Title: NRBP1 (Nuclear receptor binding protein 1), Bos taurus

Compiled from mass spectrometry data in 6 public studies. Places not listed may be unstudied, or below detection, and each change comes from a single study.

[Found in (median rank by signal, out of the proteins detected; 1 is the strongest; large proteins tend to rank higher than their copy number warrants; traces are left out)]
testis; #1200 of 4400 (1 study)
granulosa cells; #1300 of 4100 (1 study)
submandibular gland; #1500 of 3100 (1 study)
myoblasts; #1800 of 4800 (1 study)
arcuate nucleus; #1800 of 4300 (1 study)
kidney; #2500 of 5200 (1 study)